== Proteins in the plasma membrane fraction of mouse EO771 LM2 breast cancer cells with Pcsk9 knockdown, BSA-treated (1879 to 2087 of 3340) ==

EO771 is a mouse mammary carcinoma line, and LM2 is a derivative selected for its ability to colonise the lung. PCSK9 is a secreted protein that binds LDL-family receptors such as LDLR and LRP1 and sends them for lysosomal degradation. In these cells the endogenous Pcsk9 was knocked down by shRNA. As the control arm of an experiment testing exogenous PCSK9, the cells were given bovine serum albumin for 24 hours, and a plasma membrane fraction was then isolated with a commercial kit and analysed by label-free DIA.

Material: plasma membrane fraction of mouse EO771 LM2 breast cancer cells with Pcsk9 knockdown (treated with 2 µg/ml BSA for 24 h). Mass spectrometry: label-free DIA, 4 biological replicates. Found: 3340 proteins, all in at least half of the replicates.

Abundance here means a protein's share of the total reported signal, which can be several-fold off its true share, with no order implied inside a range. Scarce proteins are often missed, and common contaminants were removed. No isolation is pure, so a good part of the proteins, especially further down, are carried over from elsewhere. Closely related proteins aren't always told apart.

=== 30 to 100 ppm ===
gene name	protein
Acad9	Complex I assembly factor ACAD9, mitochondrial
Adi1	Acireductone dioxygenase
Aifm1	Apoptosis-inducing factor 1, mitochondrial
Ak4	Adenylate kinase 4, mitochondrial
Alad	Delta-aminolevulinic acid dehydratase
Aldh18a1	Delta-1-pyrroline-5-carboxylate synthase
Anapc4	Anaphase-promoting complex subunit 4
Ank3	Ankyrin-3
Apeh	Acylamino-acid-releasing enzyme
Appl1	DCC-interacting protein 13-alpha
As3mt	Arsenite methyltransferase
Atp6v0a2	V-type proton ATPase 116 kDa subunit a 2
Atp6v1c1	V-type proton ATPase subunit C 1
Atp9b	Probable phospholipid-transporting ATPase IIB
Bak1	Bcl-2 homologous antagonist/killer
Bcar1	Breast cancer anti-estrogen resistance protein 1
Camk1	Calcium/calmodulin-dependent protein kinase type 1
Ccar2	Cell cycle and apoptosis regulator protein 2
Ccdc47	PAT complex subunit CCDC47
Ccnb1	G2/mitotic-specific cyclin-B1
Ccny	Cyclin-Y
Cd276	CD276 antigen
Cd82	CD82 antigen
Cda	Cytidine deaminase
Cdc42ep1	Cdc42 effector protein 1
Cemip2	Cell surface hyaluronidase
Cfdp1	Craniofacial development protein 1
Chmp2b	Charged multivesicular body protein 2b
Ciao1	Probable cytosolic iron-sulfur protein assembly protein CIAO1
Ciao2b	Cytosolic iron-sulfur assembly component 2B
Cip2a	Protein CIP2A
Cks2	Cyclin-dependent kinases regulatory subunit 2
Clasp1	CLIP-associating protein 1
Cldnd1	Claudin domain-containing protein 1
Cmip	C-Maf-inducing protein
Cnnm3	Metal transporter CNNM3
Col6a1	Collagen alpha-1(VI) chain
Commd3	COMM domain-containing protein 3
Cpd	Carboxypeptidase D
Csde1	Cold shock domain-containing protein E1
Csnk2b	Casein kinase II subunit beta
Ctdsp1	Carboxy-terminal domain RNA polymerase II polypeptide A small phosphatase 1
Ctsz	Cathepsin Z
Cul1	Cullin-1
Cul4a	Cullin-4A
Dab2ip	Disabled homolog 2-interacting protein
Dazap1	DAZ-associated protein 1
Dcps	m7GpppX diphosphatase
Dctn4	Dynactin subunit 4
Ddx18	ATP-dependent RNA helicase DDX18
Dhrs1	Dehydrogenase/reductase SDR family member 1
Dhx9	RNA helicase
Dlgap5	Disks large-associated protein 5
Dnajc2	DnaJ homolog subfamily C member 2
Efl1	Elongation factor-like GTPase 1
Eif1	Eukaryotic translation initiation factor 1
Eif1ax	Eukaryotic translation initiation factor 1A, X-chromosomal
Elp2	Elongator complex protein 2
Elp3	Elongator complex protein 3
Emc7	Endoplasmic reticulum membrane protein complex subunit 7
Eno3	Beta-enolase
Ercc6l	DNA excision repair protein ERCC-6-like
Erp44	Endoplasmic reticulum resident protein 44
Exosc9	Exosome complex component RRP45
Fah	Fumarylacetoacetase
FAM120A	Constitutive coactivator of PPAR-gamma-like protein 1
Fam3c	Protein FAM3C
Fbxo30	F-box only protein 30
Fcgrt	IgG receptor FcRn large subunit p51
Fxr2	Fragile X mental retardation syndrome-related protein 2
Garre1	Granule-associated Rac and RHOG effector 1
Gemin4	Gem (Nuclear organelle) associated protein 4
Gga1	ADP-ribosylation factor-binding protein GGA1
Gigyf2	GRB10-interacting GYF protein 2
Glo1	Lactoylglutathione lyase
Golph3	Golgi phosphoprotein 3
Gpsm2	G-protein-signaling modulator 2
Gsk3a	Glycogen synthase kinase-3 alpha
Hacd2	Very-long-chain (3R)-3-hydroxyacyl-CoA dehydratase 2
Haus7	HAUS augmin-like complex subunit 7
Hexim1	Protein HEXIM1
Hibadh	3-hydroxyisobutyrate dehydrogenase, mitochondrial
Hip1r	Huntingtin-interacting protein 1-related protein
Hk2	Hexokinase-2
Hmga1	High mobility group protein HMG-I/HMG-Y
Hnrnpc	Heterogeneous nuclear ribonucleoproteins C1/C2
Hnrnph1	Heterogeneous nuclear ribonucleoprotein H
Hsbp1	Heat shock factor-binding protein 1
Hspa1l	Heat shock 70 kDa protein 1-like
Hspa2	Heat shock-related 70 kDa protein 2
Idh3g	Isocitrate dehydrogenase [NAD] subunit gamma 1, mitochondrial
Irgm1	Immunity-related GTPase family M protein 1
Itga7	Integrin alpha-7
Jagn1	Protein jagunal homolog 1
Kctd10	BTB/POZ domain-containing adapter for CUL3-mediated RhoA degradation protein 3
Kdelr1	ER lumen protein-retaining receptor 1
Kidins220	Kinase D-interacting substrate 220
Kif11	Kinesin-like protein KIF11
Ldah	Lipid droplet-associated hydrolase
Ldlrap1	Low density lipoprotein receptor adapter protein 1
Lhfpl6	LHFPL tetraspan subfamily member 6 protein
Lig1	DNA ligase 1
Llgl1	Lethal(2) giant larvae protein homolog 1
Lpcat3	Lysophospholipid acyltransferase 5
Lrrc47	Leucine-rich repeat-containing protein 47
Lrrc57	Leucine-rich repeat-containing protein 57
Lrrc8d	Volume-regulated anion channel subunit LRRC8D
Lsm3	U6 snRNA-associated Sm-like protein LSm3
Lsm4	U6 snRNA-associated Sm-like protein LSm4
Mark2	Serine/threonine-protein kinase MARK2
Mat2b	Methionine adenosyltransferase 2 subunit beta
Mccc1	Methylcrotonoyl-CoA carboxylase subunit alpha, mitochondrial
Mgrn1	E3 ubiquitin-protein ligase MGRN1
Mia3	Transport and Golgi organization protein 1 homolog
Msh2	DNA mismatch repair protein Msh2
Mta2	Metastasis-associated protein MTA2
Mtch2	Mitochondrial carrier homolog 2
Mtor	Serine/threonine-protein kinase mTOR
Mxra7	Matrix-remodeling-associated protein 7
Ncln	BOS complex subunit NCLN
Neo1	Neogenin
Nob1	RNA-binding protein NOB1
Nudcd1	NudC domain-containing protein 1
Nup205	Nucleoporin 205
Nup62	Nuclear pore glycoprotein p62
Nup88	Nuclear pore complex protein Nup88
Osbpl8	Oxysterol-binding protein-related protein 8
P3h1	Prolyl 3-hydroxylase 1
Pck2	Phosphoenolpyruvate carboxykinase [GTP], mitochondrial
Pdk3	[Pyruvate dehydrogenase (acetyl-transferring)] kinase isozyme 3, mitochondrial
Phldb1	Pleckstrin homology-like domain family B member 1
Pip4k2b	Phosphatidylinositol 5-phosphate 4-kinase type-2 beta
Pld1	Phospholipase
Plekho2	Pleckstrin homology domain-containing family O member 2
Pnp	Purine nucleoside phosphorylase
Ppme1	Protein phosphatase methylesterase 1
Ppp1r9b	Neurabin-2
Ppp5c	Serine/threonine-protein phosphatase 5
Prpf8	Pre-mRNA-processing-splicing factor 8
Prrc2c	Protein PRRC2C
Prune1	Exopolyphosphatase PRUNE1
Psme1	Proteasome activator complex subunit 1
Ptbp3	Polypyrimidine tract-binding protein 3
Ptrh2	Peptidyl-tRNA hydrolase 2, mitochondrial
Q8WUR0	Protein C19orf12 homolog
Rab23	Ras-related protein Rab-23
Rabggta	Geranylgeranyl transferase type-2 subunit alpha
Rac3	Ras-related C3 botulinum toxin substrate 3
Ralbp1	RalA-binding protein 1
Ranbp3	Ran-binding protein 3
Rnf11	RING finger protein 11
Rnf7	RING-box protein 2
Rundc3a	RUN domain-containing protein 3A
Sec23ip	SEC23-interacting protein
Sec61a2	Protein transport protein Sec61 subunit alpha isoform 2
Sema4c	Semaphorin-4C
Sf3a1	Splicing factor 3A subunit 1
Sh3glb2	Endophilin-B2
Sirt1	NAD-dependent protein deacetylase sirtuin-1
Slc23a2	Solute carrier family 23 member 2
Slc25a24	Mitochondrial adenyl nucleotide antiporter SLC25A24
Slc9a1	Sodium/hydrogen exchanger 1
Slk	STE20-like serine/threonine-protein kinase
Smap1	Stromal membrane-associated protein 1
Snrpb/Snrpn	Small nuclear ribonucleoprotein-associated protein B
Spred2	Sprouty-related, EVH1 domain-containing protein 2
Srp14	Signal recognition particle 14 kDa protein
Srp54	Signal recognition particle subunit SRP54
Srp68	Signal recognition particle subunit SRP68
Srsf3	Serine/arginine-rich splicing factor 3
Ssrp1	FACT complex subunit SSRP1
Ssu72	RNA polymerase II subunit A C-terminal domain phosphatase SSU72
St3gal6	Type 2 lactosamine alpha-2,3-sialyltransferase
Stat3	Signal transducer and activator of transcription 3
Stk16	Serine/threonine-protein kinase 16
Strn	Striatin
Stx17	Syntaxin-17
Sypl	Synaptophysin-like protein
Telo2	Telomere length regulation protein TEL2 homolog
Tex19.1	Testis-expressed protein 19.1
Tjap1	Tight junction-associated protein 1
Tm9sf4	Transmembrane 9 superfamily member 4
Tmem175	Endosomal/lysosomal proton channel TMEM175
Tmem63b	Mechanosensitive cation channel TMEM63B
Tnfrsf1a	Tumor necrosis factor receptor superfamily member 1A
Tnfrsf1b	Tumor necrosis factor receptor superfamily member 1B
Trim32	E3 ubiquitin-protein ligase TRIM32
Trpv2	Transient receptor potential cation channel subfamily V member 2
Ttc27	Tetratricopeptide repeat protein 27
Ttc7b	Tetratricopeptide repeat protein 7B
U2af1	Splicing factor U2AF 35 kDa subunit
Ubap2	Ubiquitin-associated protein 2
Ube2e1	Ubiquitin-conjugating enzyme E2 E1
Ube2j1	Ubiquitin-conjugating enzyme E2 J1
Ufd1	Ubiquitin recognition factor in ER-associated degradation protein 1
Ufsp2	Ufm1-specific protease 2
Ugdh	UDP-glucose 6-dehydrogenase
Unc45a	Protein unc-45 homolog A
Uqcrh	Cytochrome b-c1 complex subunit 6, mitochondrial
Usp10	Ubiquitin carboxyl-terminal hydrolase 10
Usp19	Ubiquitin carboxyl-terminal hydrolase 19
Usp47	Ubiquitin carboxyl-terminal hydrolase 47
Vps37b	Vacuolar protein sorting-associated protein 37B
Wasf1	Actin-binding protein WASF1
Wdr48	WD repeat-containing protein 48
Yipf3	Protein YIPF3
Yrdc	Threonylcarbamoyl-AMP synthase
Zc3hav1	Zinc finger CCCH-type antiviral protein 1
Zranb2	Zinc finger Ran-binding domain-containing protein 2